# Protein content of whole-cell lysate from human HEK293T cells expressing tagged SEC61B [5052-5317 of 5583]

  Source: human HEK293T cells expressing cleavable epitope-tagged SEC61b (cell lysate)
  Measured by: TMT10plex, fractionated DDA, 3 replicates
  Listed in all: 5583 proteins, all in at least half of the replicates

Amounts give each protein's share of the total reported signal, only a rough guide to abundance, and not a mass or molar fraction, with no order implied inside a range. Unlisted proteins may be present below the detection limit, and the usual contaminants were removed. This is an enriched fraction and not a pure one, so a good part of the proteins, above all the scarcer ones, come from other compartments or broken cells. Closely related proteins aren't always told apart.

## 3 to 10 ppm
{"symbol": "ABCB1", "name": "ATP-dependent translocase ABCB1", "annotated in": "cell membrane and apical cell membrane"}
{"symbol": "ACAD10", "name": "Acyl-CoA dehydrogenase family member 10", "annotated in": ""}
{"symbol": "AEBP2", "name": "Zinc finger protein AEBP2", "annotated in": "nucleus"}
{"symbol": "AGTRAP", "name": "Type-1 angiotensin II receptor-associated protein", "annotated in": "endoplasmic reticulum and Golgi"}
{"symbol": "AIG1", "name": "Androgen-induced gene 1 protein", "annotated in": "cell membrane"}
{"symbol": "AKR1B15", "name": "Aldo-keto reductase family 1 member B15", "annotated in": "mitochondrion and cytoplasm"}
{"symbol": "ALG11", "name": "GDP-Man:Man(3)GlcNAc(2)-PP-Dol alpha-1,2-mannosyltransferase", "annotated in": "endoplasmic reticulum"}
{"symbol": "ALS2", "name": "Alsin", "annotated in": ""}
{"symbol": "ANKRD13A", "name": "Ankyrin repeat domain-containing protein 13A", "annotated in": "cell membrane and late endosome"}
{"symbol": "ARHGEF28", "name": "Rho guanine nucleotide exchange factor 28", "annotated in": "cytoplasm and cell membrane"}
{"symbol": "ARID3A", "name": "AT-rich interactive domain-containing protein 3A", "annotated in": "nucleus and cytoplasm"}
{"symbol": "ARMC9", "name": "LisH domain-containing protein ARMC9", "annotated in": "cytoplasm and cytoskeleton"}
{"symbol": "ARSB", "name": "Arylsulfatase B", "annotated in": "lysosome and cell surface"}
{"symbol": "AS3MT", "name": "Arsenite methyltransferase", "annotated in": "cytoplasm and cytosol"}
{"symbol": "ASAH1", "name": "Acid ceramidase", "annotated in": "lysosome and secreted"}
{"symbol": "ATAD1", "name": "Outer mitochondrial transmembrane helix translocase", "annotated in": "mitochondrion and peroxisome"}
{"symbol": "ATF7IP", "name": "Activating transcription factor 7-interacting protein 1", "annotated in": "nucleus"}
{"symbol": "ATP11B", "name": "Phospholipid-transporting ATPase IF", "annotated in": "recycling endosome membrane and early endosome"}
{"symbol": "ATP13A3", "name": "Polyamine-transporting ATPase 13A3", "annotated in": "recycling endosome membrane and early endosome membrane"}
{"symbol": "ATP6V0D2", "name": "V-type proton ATPase subunit d 2", "annotated in": ""}
{"symbol": "BLOC1S3", "name": "Biogenesis of lysosome-related organelles complex 1 subunit 3", "annotated in": "cytoplasm"}
{"symbol": "BMPR2", "name": "Bone morphogenetic protein receptor type-2", "annotated in": "cell membrane"}
{"symbol": "BORCS6", "name": "BLOC-1-related complex subunit 6", "annotated in": "lysosome"}
{"symbol": "BRD9", "name": "Bromodomain-containing protein 9", "annotated in": "nucleus"}
{"symbol": "BRPF3", "name": "Bromodomain and PHD finger-containing protein 3", "annotated in": "nucleus"}
{"symbol": "C2CD3", "name": "C2 domain-containing protein 3", "annotated in": "cytoplasm and cytoskeleton"}
{"symbol": "C5orf24", "name": "UPF0461 protein C5orf24", "annotated in": ""}
{"symbol": "CARNMT1", "name": "Carnosine N-methyltransferase", "annotated in": "cytoplasm and cytosol"}
{"symbol": "CCDC127", "name": "Coiled-coil domain-containing protein 127", "annotated in": ""}
{"symbol": "CCDC50", "name": "Coiled-coil domain-containing protein 50", "annotated in": "cytoplasm"}
{"symbol": "CCDC71", "name": "Coiled-coil domain-containing protein 71", "annotated in": ""}
{"symbol": "CCDC77", "name": "Coiled-coil domain-containing protein 77", "annotated in": ""}
{"symbol": "CCNY", "name": "Cyclin-Y", "annotated in": "cell membrane and nucleus"}
{"symbol": "CCZ1B", "name": "Vacuolar fusion protein CCZ1 homolog B", "annotated in": "lysosome"}
{"symbol": "CD9", "name": "CD9 antigen", "annotated in": "cell membrane and membrane"}
{"symbol": "CDK8", "name": "Cyclin-dependent kinase 8", "annotated in": "nucleus"}
{"symbol": "CEP104", "name": "Centrosomal protein of 104 kDa", "annotated in": "cell projection and cilium"}
{"symbol": "CEP43", "name": "Centrosomal protein 43", "annotated in": "cytoplasm and cytoskeleton"}
{"symbol": "CEP72", "name": "Centrosomal protein of 72 kDa", "annotated in": "cytoplasm and cytoskeleton"}
{"symbol": "CIAO2B", "name": "Cytosolic iron-sulfur assembly component 2B", "annotated in": "nucleus and cytoplasm"}
{"symbol": "CLK1", "name": "Dual specificity protein kinase CLK1", "annotated in": "nucleus"}
{"symbol": "CLK3", "name": "Dual specificity protein kinase CLK3", "annotated in": "nucleus and cytoplasm"}
{"symbol": "CLSTN1", "name": "Calsyntenin-1", "annotated in": "postsynaptic cell membrane and endoplasmic reticulum"}
{"symbol": "CLSTN3", "name": "Calsyntenin-3", "annotated in": "postsynaptic cell membrane and endoplasmic reticulum"}
{"symbol": "CMTM4", "name": "CKLF-like MARVEL transmembrane domain-containing protein 4", "annotated in": "membrane"}
{"symbol": "CNST", "name": "Consortin", "annotated in": "cell membrane and Golgi"}
{"symbol": "COQ7", "name": "NADPH-dependent 3-demethoxyubiquinone 3-hydroxylase, mitochondrial", "annotated in": "mitochondrion and nucleus"}
{"symbol": "CORO7", "name": "Coronin-7", "annotated in": "Golgi and cytoplasmic vesicle"}
{"symbol": "CPE", "name": "Carboxypeptidase E", "annotated in": "cytoplasmic vesicle and secretory vesicle"}
{"symbol": "CRACD", "name": "Capping protein-inhibiting regulator of actin dynamics", "annotated in": "cytoplasm and cytosol"}
{"symbol": "CUSTOS", "name": "Protein CUSTOS", "annotated in": "nucleus"}
{"symbol": "CXXC1", "name": "CXXC-type zinc finger protein 1", "annotated in": "nucleus"}
{"symbol": "CYP4F22", "name": "Ultra-long-chain fatty acid omega-hydroxylase", "annotated in": "endoplasmic reticulum and microsome membrane"}
{"symbol": "DCAF8", "name": "DDB1- and CUL4-associated factor 8", "annotated in": "nucleus and cytoplasm"}
{"symbol": "DCP1B", "name": "mRNA-decapping enzyme 1B", "annotated in": "cytoplasm and nucleus"}
{"symbol": "DDR2", "name": "Discoidin domain-containing receptor 2", "annotated in": "cell membrane"}
{"symbol": "DENND1A", "name": "DENN domain-containing protein 1A", "annotated in": "cytoplasmic vesicle and clathrin-coated vesicle membrane"}
{"symbol": "DENND5B", "name": "DENN domain-containing protein 5B", "annotated in": "membrane"}
{"symbol": "DGKZ", "name": "Diacylglycerol kinase zeta", "annotated in": "nucleus and cytoplasm"}
{"symbol": "DGLUCY", "name": "D-glutamate cyclase, mitochondrial", "annotated in": "mitochondrion"}
{"symbol": "DIS3L", "name": "DIS3-like exonuclease 1", "annotated in": "cytoplasm"}
{"symbol": "DISC1", "name": "Disrupted in schizophrenia 1 protein", "annotated in": "cytoplasm and cytoskeleton"}
{"symbol": "DMXL1", "name": "DmX-like protein 1", "annotated in": ""}
{"symbol": "DNMBP", "name": "Dynamin-binding protein", "annotated in": "cytoplasm and Golgi"}
{"symbol": "DNPH1", "name": "5-hydroxymethyl-dUMP N-hydrolase", "annotated in": "cytoplasm and nucleus"}
{"symbol": "DPY19L3", "name": "Protein C-mannosyl-transferase DPY19L3", "annotated in": "endoplasmic reticulum"}
{"symbol": "DZIP1", "name": "Cilium assembly protein DZIP1", "annotated in": "cytoplasm and cytoskeleton"}
{"symbol": "E4F1", "name": "Transcription factor E4F1", "annotated in": "nucleus and nucleoplasm"}
{"symbol": "ELF2", "name": "ETS-related transcription factor Elf-2", "annotated in": "nucleus"}
{"symbol": "EMC4", "name": "ER membrane protein complex subunit 4", "annotated in": "endoplasmic reticulum"}
{"symbol": "ENPP4", "name": "Bis(5'-adenosyl)-triphosphatase ENPP4", "annotated in": "cell membrane"}
{"symbol": "ERCC5", "name": "DNA excision repair protein ERCC-5", "annotated in": "nucleus and chromosome"}
{"symbol": "ERICH1", "name": "Glutamate-rich protein 1", "annotated in": ""}
{"symbol": "EXD2", "name": "Exonuclease 3'-5' domain-containing protein 2", "annotated in": "mitochondrion and nucleus"}
{"symbol": "EXOSC5", "name": "Exosome complex component RRP46", "annotated in": "nucleus and nucleolus"}
{"symbol": "FAM120C", "name": "Constitutive coactivator of PPAR-gamma-like protein 2", "annotated in": ""}
{"symbol": "FAM234A", "name": "Protein FAM234A", "annotated in": "membrane"}
{"symbol": "FAM241A", "name": "Uncharacterized protein FAM241A", "annotated in": "membrane"}
{"symbol": "FAM32A", "name": "Protein FAM32A", "annotated in": "nucleus"}
{"symbol": "FARP2", "name": "FERM, ARHGEF and pleckstrin domain-containing protein 2", "annotated in": ""}
{"symbol": "FBH1", "name": "F-box DNA helicase 1", "annotated in": "nucleus and chromosome"}
{"symbol": "FLT1", "name": "Vascular endothelial growth factor receptor 1", "annotated in": "cell membrane and endosome"}
{"symbol": "FNBP1", "name": "Formin-binding protein 1", "annotated in": "cytoplasm and cytoskeleton"}
{"symbol": "FNIP1", "name": "Folliculin-interacting protein 1", "annotated in": "lysosome and cytoplasm"}
{"symbol": "FRRS1L", "name": "DOMON domain-containing protein FRRS1L", "annotated in": "cell membrane and synapse"}
{"symbol": "GAB1", "name": "GRB2-associated-binding protein 1", "annotated in": ""}
{"symbol": "GGPS1", "name": "Geranylgeranyl pyrophosphate synthase", "annotated in": "cytoplasm and perinuclear region"}
{"symbol": "GID8", "name": "Glucose-induced degradation protein 8 homolog", "annotated in": "cytoplasm and nucleus"}
{"symbol": "GJA1", "name": "Gap junction alpha-1 protein", "annotated in": "cell membrane and cell junction"}
{"symbol": "GORASP1", "name": "Golgi reassembly-stacking protein 1", "annotated in": "Golgi and endoplasmic reticulum"}
{"symbol": "GPC4", "name": "Glypican-4", "annotated in": "cell membrane and secreted"}
{"symbol": "GPR108", "name": "Protein GPR108", "annotated in": "Golgi"}
{"symbol": "GPRIN3", "name": "G protein-regulated inducer of neurite outgrowth 3", "annotated in": ""}
{"symbol": "GRAMD1B", "name": "Protein Aster-B", "annotated in": "endoplasmic reticulum and cell membrane"}
{"symbol": "HAX1", "name": "HCLS1-associated protein X-1", "annotated in": "mitochondrion and endoplasmic reticulum"}
{"symbol": "HERC4", "name": "Probable E3 ubiquitin-protein ligase HERC4", "annotated in": "cytoplasm and cytosol"}
{"symbol": "HERPUD1", "name": "Homocysteine-responsive endoplasmic reticulum-resident ubiquitin-like domain member 1 protein", "annotated in": "endoplasmic reticulum"}
{"symbol": "HIPK1", "name": "Homeodomain-interacting protein kinase 1", "annotated in": "nucleus and cytoplasm"}
{"symbol": "HOXA13", "name": "Homeobox protein Hox-A13", "annotated in": "nucleus"}
{"symbol": "HOXA5", "name": "Homeobox protein Hox-A5", "annotated in": "nucleus"}
{"symbol": "HPS3", "name": "BLOC-2 complex member HPS3", "annotated in": "cytoplasm and cytosol"}
{"symbol": "HS6ST2", "name": "Heparan-sulfate 6-O-sulfotransferase 2", "annotated in": "membrane"}
{"symbol": "HSF2", "name": "Heat shock factor protein 2", "annotated in": "cytoplasm and nucleus"}
{"symbol": "HTRA2", "name": "Serine protease HTRA2, mitochondrial", "annotated in": "mitochondrion and endoplasmic reticulum"}
{"symbol": "IFRD1", "name": "Interferon-related developmental regulator 1", "annotated in": ""}
{"symbol": "IL1RAP", "name": "Interleukin-1 receptor accessory protein", "annotated in": "cell membrane and secreted"}
{"symbol": "IL27RA", "name": "Interleukin-27 receptor subunit alpha", "annotated in": "membrane"}
{"symbol": "IQCB1", "name": "IQ calmodulin-binding motif-containing protein 1", "annotated in": "cytoplasm and cytoskeleton"}
{"symbol": "IRGQ", "name": "Immunity-related GTPase family Q protein", "annotated in": "lysosome and cytoplasmic vesicle"}
{"symbol": "JARID2", "name": "Protein Jumonji", "annotated in": "nucleus"}
{"symbol": "KDM3A", "name": "Lysine-specific demethylase 3A", "annotated in": "cytoplasm and nucleus"}
{"symbol": "KIRREL1", "name": "Kin of IRRE-like protein 1", "annotated in": "cell membrane"}
{"symbol": "KIZ", "name": "Centrosomal protein kizuna", "annotated in": "cytoplasm and cytoskeleton"}
{"symbol": "KLC3", "name": "Kinesin light chain 3", "annotated in": "cytoplasm and cytoskeleton"}
{"symbol": "KLHDC4", "name": "Kelch domain-containing protein 4", "annotated in": ""}
{"symbol": "KLHL12", "name": "Kelch-like protein 12", "annotated in": "cytoplasmic vesicle and copii-coated vesicle"}
{"symbol": "KLHL18", "name": "Kelch-like protein 18", "annotated in": ""}
{"symbol": "KLHL20", "name": "Kelch-like protein 20", "annotated in": "cytoplasm and perinuclear region"}
{"symbol": "KLHL22", "name": "Kelch-like protein 22", "annotated in": "cytoplasm and cytosol"}
{"symbol": "KNSTRN", "name": "Small kinetochore-associated protein", "annotated in": "nucleus and chromosome"}
{"symbol": "L3MBTL3", "name": "Lethal(3)malignant brain tumor-like protein 3", "annotated in": "nucleus"}
{"symbol": "LANCL2", "name": "LanC-like protein 2", "annotated in": "nucleus and cytoplasm"}
{"symbol": "LDLR", "name": "Low-density lipoprotein receptor", "annotated in": "cell membrane and membrane"}
{"symbol": "LMLN", "name": "Leishmanolysin-like peptidase", "annotated in": "cytoplasm and lipid droplet"}
{"symbol": "LMTK2", "name": "Serine/threonine-protein kinase LMTK2", "annotated in": "membrane"}
{"symbol": "LPCAT3", "name": "Lysophospholipid acyltransferase 5", "annotated in": "endoplasmic reticulum"}
{"symbol": "LRIG2", "name": "Leucine-rich repeats and immunoglobulin-like domains protein 2", "annotated in": "cell membrane and cytoplasm"}
{"symbol": "LRRC8E", "name": "Volume-regulated anion channel subunit LRRC8E", "annotated in": "cell membrane and endoplasmic reticulum"}
{"symbol": "LSM14B", "name": "Protein LSM14 homolog B", "annotated in": "cytoplasm and cytoplasmic ribonucleoprotein granule"}
{"symbol": "MAN2A2", "name": "Alpha-mannosidase 2x", "annotated in": "Golgi"}
{"symbol": "MAP3K1", "name": "Mitogen-activated protein kinase kinase kinase 1", "annotated in": ""}
{"symbol": "MARVELD2", "name": "MARVEL domain-containing protein 2", "annotated in": "cell membrane and cell junction"}
{"symbol": "MBLAC2", "name": "Acyl-coenzyme A thioesterase MBLAC2", "annotated in": "endoplasmic reticulum and cell membrane"}
{"symbol": "MBOAT2", "name": "Membrane-bound glycerophospholipid O-acyltransferase 2", "annotated in": "endoplasmic reticulum"}
{"symbol": "MCM10", "name": "Protein MCM10 homolog", "annotated in": "nucleus"}
{"symbol": "MEGF8", "name": "Multiple epidermal growth factor-like domains protein 8", "annotated in": "membrane"}
{"symbol": "MFHAS1", "name": "Malignant fibrous histiocytoma-amplified sequence 1", "annotated in": "cytoplasm"}
{"symbol": "MFSD10", "name": "Major facilitator superfamily domain-containing protein 10", "annotated in": "nucleus and cell membrane"}
{"symbol": "MICAL1", "name": "[F-actin]-monooxygenase MICAL1", "annotated in": "cytoplasm and cytoskeleton"}
{"symbol": "MICAL2", "name": "[F-actin]-monooxygenase MICAL2", "annotated in": "nucleus and cytoplasm"}
{"symbol": "MLLT10", "name": "Protein AF-10", "annotated in": "nucleus"}
{"symbol": "MSANTD4", "name": "Myb/SANT-like DNA-binding domain-containing protein 4", "annotated in": ""}
{"symbol": "MTFR2", "name": "Mitochondrial fission regulator 2", "annotated in": "mitochondrion"}
{"symbol": "MUTYH", "name": "Adenine DNA glycosylase", "annotated in": "nucleus and mitochondrion"}
{"symbol": "NCOA2", "name": "Nuclear receptor coactivator 2", "annotated in": "nucleus"}
{"symbol": "NDST2", "name": "Bifunctional heparan sulfate N-deacetylase/N-sulfotransferase 2", "annotated in": "Golgi"}
{"symbol": "NECTIN2", "name": "Nectin-2", "annotated in": "cell membrane"}
{"symbol": "NEDD8", "name": "Ubiquitin-like protein NEDD8", "annotated in": "nucleus"}
{"symbol": "NEO1", "name": "Neogenin", "annotated in": "cell membrane"}
{"symbol": "NEU3", "name": "Sialidase-3", "annotated in": "cell membrane and membrane"}
{"symbol": "NID2", "name": "Nidogen-2", "annotated in": "secreted and extracellular space"}
{"symbol": "NOS1AP", "name": "Carboxyl-terminal PDZ ligand of neuronal nitric oxide synthase protein", "annotated in": "cell projection and filopodium"}
{"symbol": "NUP43", "name": "Nucleoporin Nup43", "annotated in": "chromosome and centromere"}
{"symbol": "ORC1", "name": "Origin recognition complex subunit 1", "annotated in": "nucleus"}
{"symbol": "OSBPL6", "name": "Oxysterol-binding protein-related protein 6", "annotated in": "cytoplasm and cytosol"}
{"symbol": "P3H4", "name": "Endoplasmic reticulum protein SC65", "annotated in": "endoplasmic reticulum"}
{"symbol": "PAPOLG", "name": "Poly(A) polymerase gamma", "annotated in": "nucleus"}
{"symbol": "PDCD2L", "name": "Programmed cell death protein 2-like", "annotated in": ""}
{"symbol": "PDPK1", "name": "3-phosphoinositide-dependent protein kinase 1", "annotated in": "cytoplasm and nucleus"}
{"symbol": "PEAK1", "name": "Inactive tyrosine-protein kinase PEAK1", "annotated in": "cytoplasm and cytoskeleton"}
{"symbol": "PEX10", "name": "Peroxisome biogenesis factor 10", "annotated in": "peroxisome"}
{"symbol": "PFKFB2", "name": "6-phosphofructo-2-kinase/fructose-2,6-bisphosphatase 2", "annotated in": ""}
{"symbol": "PHF20", "name": "PHD finger protein 20", "annotated in": "nucleus"}
{"symbol": "PHF20L1", "name": "PHD finger protein 20-like protein 1", "annotated in": "nucleus"}
{"symbol": "PI4KB", "name": "Phosphatidylinositol 4-kinase beta", "annotated in": "endomembrane system and mitochondrion"}
{"symbol": "PIGG", "name": "GPI ethanolamine phosphate transferase 2, catalytic subunit", "annotated in": "endoplasmic reticulum"}
{"symbol": "PISD", "name": "Phosphatidylserine decarboxylase proenzyme, mitochondrial", "annotated in": "mitochondrion and cytoplasm"}
{"symbol": "PJA2", "name": "E3 ubiquitin-protein ligase Praja-2", "annotated in": "cytoplasm and cell membrane"}
{"symbol": "PLCH1", "name": "1-phosphatidylinositol 4,5-bisphosphate phosphodiesterase eta-1", "annotated in": "cytoplasm and membrane"}
{"symbol": "PLEKHG1", "name": "Pleckstrin homology domain-containing family G member 1", "annotated in": ""}
{"symbol": "PLEKHG3", "name": "Pleckstrin homology domain-containing family G member 3", "annotated in": "cytoplasm and cytoskeleton"}
{"symbol": "PLTP", "name": "Phospholipid transfer protein", "annotated in": "secreted and nucleus"}
{"symbol": "POLR3D", "name": "DNA-directed RNA polymerase III subunit RPC4", "annotated in": "nucleus"}
{"symbol": "PPFIA3", "name": "Liprin-alpha-3", "annotated in": "cytoplasm and cytoplasmic vesicle"}
{"symbol": "PPM1D", "name": "Protein phosphatase 1D", "annotated in": "nucleus and cytoplasm"}
{"symbol": "PPP1R13L", "name": "RelA-associated inhibitor", "annotated in": "cytoplasm and nucleus"}
{"symbol": "PRCC", "name": "Proline-rich protein PRCC", "annotated in": "nucleus"}
{"symbol": "PRKD3", "name": "Serine/threonine-protein kinase D3", "annotated in": "cytoplasm and membrane"}
{"symbol": "PSAP", "name": "Prosaposin", "annotated in": "lysosome and secreted"}
{"symbol": "PTAR1", "name": "Protein prenyltransferase alpha subunit repeat-containing protein 1", "annotated in": ""}
{"symbol": "PTPRJ", "name": "Receptor-type tyrosine-protein phosphatase eta", "annotated in": "cell membrane and cell projection"}
{"symbol": "PURA", "name": "Transcriptional activator protein Pur-alpha", "annotated in": "nucleus"}
{"symbol": "RALGAPA2", "name": "Ral GTPase-activating protein subunit alpha-2", "annotated in": "cytoplasm"}
{"symbol": "RALGAPB", "name": "Ral GTPase-activating protein subunit beta", "annotated in": ""}
{"symbol": "RAP1GAP", "name": "Rap1 GTPase-activating protein 1", "annotated in": "Golgi"}
{"symbol": "RBMS1", "name": "RNA-binding motif, single-stranded-interacting protein 1", "annotated in": "nucleus"}
{"symbol": "RBPMS", "name": "RNA-binding protein with multiple splicing", "annotated in": "nucleus and cytoplasm"}
{"symbol": "RCC1L", "name": "RCC1-like G exchanging factor-like protein", "annotated in": "mitochondrion"}
{"symbol": "REEP3", "name": "Receptor expression-enhancing protein 3", "annotated in": "endoplasmic reticulum"}
{"symbol": "RETREG2", "name": "Reticulophagy regulator 2", "annotated in": "endoplasmic reticulum"}
{"symbol": "RFX7", "name": "DNA-binding protein RFX7", "annotated in": "nucleus"}
{"symbol": "RICTOR", "name": "Rapamycin-insensitive companion of mTOR", "annotated in": "cell membrane and endoplasmic reticulum"}
{"symbol": "RMND1", "name": "Required for meiotic nuclear division protein 1 homolog", "annotated in": "mitochondrion"}
{"symbol": "RNASEL", "name": "2-5A-dependent ribonuclease", "annotated in": "cytoplasm and mitochondrion"}
{"symbol": "RNF169", "name": "E3 ubiquitin-protein ligase RNF169", "annotated in": "chromosome and nucleus"}
{"symbol": "RNF170", "name": "E3 ubiquitin-protein ligase RNF170", "annotated in": "endoplasmic reticulum"}
{"symbol": "RPS6KA5", "name": "Ribosomal protein S6 kinase alpha-5", "annotated in": "nucleus and cytoplasm"}
{"symbol": "RSL24D1", "name": "Probable ribosome biogenesis protein RLP24", "annotated in": "nucleus and nucleolus"}
{"symbol": "RSRC1", "name": "Serine/Arginine-related protein 53", "annotated in": "nucleus and cytoplasm"}
{"symbol": "RTEL1", "name": "Regulator of telomere elongation helicase 1", "annotated in": "nucleus"}
{"symbol": "SBNO1", "name": "Protein strawberry notch homolog 1", "annotated in": "nucleus"}
{"symbol": "SCD5", "name": "Stearoyl-CoA desaturase 5", "annotated in": "endoplasmic reticulum"}
{"symbol": "SDF2", "name": "Stromal cell-derived factor 2", "annotated in": "secreted"}
{"symbol": "SECISBP2L", "name": "Selenocysteine insertion sequence-binding protein 2-like", "annotated in": ""}
{"symbol": "SEMA7A", "name": "Semaphorin-7A", "annotated in": "cell membrane"}
{"symbol": "SENP7", "name": "Sentrin-specific protease 7", "annotated in": "cytoplasm"}
{"symbol": "SERINC1", "name": "Serine incorporator 1", "annotated in": "endoplasmic reticulum"}
{"symbol": "SERINC3", "name": "Serine incorporator 3", "annotated in": "cell membrane and Golgi"}
{"symbol": "SETD7", "name": "Histone-lysine N-methyltransferase SETD7", "annotated in": "nucleus and chromosome"}
{"symbol": "SETX", "name": "Probable helicase senataxin", "annotated in": "nucleus and nucleoplasm"}
{"symbol": "SFMBT2", "name": "Scm-like with four MBT domains protein 2", "annotated in": "nucleus"}
{"symbol": "SIPA1L2", "name": "Signal-induced proliferation-associated 1-like protein 2", "annotated in": ""}
{"symbol": "SIRT6", "name": "NAD-dependent protein deacylase sirtuin-6", "annotated in": "nucleus and chromosome"}
{"symbol": "SLC27A2", "name": "Long-chain fatty acid transport protein 2", "annotated in": "endoplasmic reticulum and peroxisome"}
{"symbol": "SLC27A3", "name": "Long-chain fatty acid transport protein 3", "annotated in": "mitochondrion"}
{"symbol": "SLC35E1", "name": "Solute carrier family 35 member E1", "annotated in": "membrane"}
{"symbol": "SNX27", "name": "Sorting nexin-27", "annotated in": "early endosome membrane and cytoplasm"}
{"symbol": "SORBS1", "name": "Sorbin and SH3 domain-containing protein 1", "annotated in": "cell junction and adherens junction"}
{"symbol": "SOS2", "name": "Son of sevenless homolog 2", "annotated in": ""}
{"symbol": "SPPL2B", "name": "Signal peptide peptidase-like 2B", "annotated in": "cell membrane and Golgi"}
{"symbol": "SPRY1", "name": "Protein sprouty homolog 1", "annotated in": "cytoplasm and membrane"}
{"symbol": "SRGAP1", "name": "SLIT-ROBO Rho GTPase-activating protein 1", "annotated in": ""}
{"symbol": "SRR", "name": "Serine racemase", "annotated in": ""}
{"symbol": "SSH2", "name": "Protein phosphatase Slingshot homolog 2", "annotated in": "cytoplasm and cytoskeleton"}
{"symbol": "STAM2", "name": "Signal transducing adapter molecule 2", "annotated in": "cytoplasm and early endosome membrane"}
{"symbol": "STK11IP", "name": "Serine/threonine-protein kinase 11-interacting protein", "annotated in": "cytoplasm"}
{"symbol": "STX17", "name": "Syntaxin-17", "annotated in": "endoplasmic reticulum and smooth endoplasmic reticulum membrane"}
{"symbol": "STX2", "name": "Syntaxin-2", "annotated in": "membrane"}
{"symbol": "SUMF1", "name": "Formylglycine-generating enzyme", "annotated in": "endoplasmic reticulum"}
{"symbol": "SVIP", "name": "Small VCP/p97-interacting protein", "annotated in": "membrane and smooth endoplasmic reticulum membrane"}
{"symbol": "TAF4", "name": "Transcription initiation factor TFIID subunit 4", "annotated in": "nucleus"}
{"symbol": "TANC1", "name": "Protein TANC1", "annotated in": "postsynaptic density"}
{"symbol": "TATDN1", "name": "Deoxyribonuclease TATDN1", "annotated in": "nucleus"}
{"symbol": "TBC1D23", "name": "TBC1 domain family member 23", "annotated in": "Golgi and cytoplasmic vesicle"}
{"symbol": "TBX3", "name": "T-box transcription factor TBX3", "annotated in": "nucleus"}
{"symbol": "TCP11L1", "name": "T-complex protein 11-like protein 1", "annotated in": ""}
{"symbol": "TDRD3", "name": "Tudor domain-containing protein 3", "annotated in": "cytoplasm and nucleus"}
{"symbol": "TGFB1", "name": "Transforming growth factor beta-1 proprotein", "annotated in": "secreted and extracellular space"}
{"symbol": "TMEM134", "name": "Transmembrane protein 134", "annotated in": "membrane and cytoplasm"}
{"symbol": "TMEM168", "name": "Transmembrane protein 168", "annotated in": "nucleus"}
{"symbol": "TMEM59", "name": "Transmembrane protein 59", "annotated in": "late endosome membrane and lysosome"}
{"symbol": "TMEM63B", "name": "Mechanosensitive cation channel TMEM63B", "annotated in": "cell membrane and endoplasmic reticulum"}
{"symbol": "TMEM74B", "name": "Transmembrane protein 74B", "annotated in": "membrane"}
{"symbol": "TNRC6A", "name": "Trinucleotide repeat-containing gene 6A protein", "annotated in": "cytoplasm and p-body"}
{"symbol": "TOLLIP", "name": "Toll-interacting protein", "annotated in": "cytoplasm and endosome"}
{"symbol": "TRAPPC11", "name": "Trafficking protein particle complex subunit 11", "annotated in": "Golgi"}
{"symbol": "TRIM37", "name": "E3 ubiquitin-protein ligase TRIM37", "annotated in": "chromosome and cytoplasm"}
{"symbol": "TRIO", "name": "Triple functional domain protein", "annotated in": "cytoplasm and cell projection"}
{"symbol": "TTC19", "name": "Tetratricopeptide repeat protein 19, mitochondrial", "annotated in": "mitochondrion"}
{"symbol": "TTC7B", "name": "Tetratricopeptide repeat protein 7B", "annotated in": "cytoplasm and cytosol"}
{"symbol": "TUSC3", "name": "Dolichyl-diphosphooligosaccharide--protein glycosyltransferase subunit TUSC3", "annotated in": "endoplasmic reticulum"}
{"symbol": "UBE2E2", "name": "Ubiquitin-conjugating enzyme E2 E2", "annotated in": ""}
{"symbol": "UBE2J2", "name": "Ubiquitin-conjugating enzyme E2 J2", "annotated in": "endoplasmic reticulum"}
{"symbol": "UBR1", "name": "E3 ubiquitin-protein ligase UBR1", "annotated in": "cytoplasm and cytosol"}
{"symbol": "UBTD2", "name": "Ubiquitin domain-containing protein 2", "annotated in": "cytoplasm"}
{"symbol": "USP53", "name": "Ubiquitin carboxyl-terminal hydrolase 53", "annotated in": "cell junction and tight junction"}
{"symbol": "WAC", "name": "WW domain-containing adapter protein with coiled-coil", "annotated in": "nucleus"}
{"symbol": "WDR47", "name": "WD repeat-containing protein 47", "annotated in": "cytoplasm and cytoskeleton"}
{"symbol": "WDR76", "name": "WD repeat-containing protein 76", "annotated in": ""}
{"symbol": "XXYLT1", "name": "Xyloside xylosyltransferase 1", "annotated in": "endoplasmic reticulum"}
{"symbol": "YIPF3", "name": "Protein YIPF3", "annotated in": "cell membrane and cytoplasm"}
{"symbol": "ZC3HAV1L", "name": "Zinc finger CCCH-type antiviral protein 1-like", "annotated in": ""}
{"symbol": "ZDHHC13", "name": "Palmitoyltransferase ZDHHC13", "annotated in": "Golgi and cytoplasmic vesicle membrane"}
{"symbol": "ZFHX3", "name": "Zinc finger homeobox protein 3", "annotated in": "nucleus and cytoplasm"}
{"symbol": "ZNF592", "name": "Zinc finger protein 592", "annotated in": "nucleus"}
{"symbol": "ZNF670", "name": "Zinc finger protein 670", "annotated in": "nucleus"}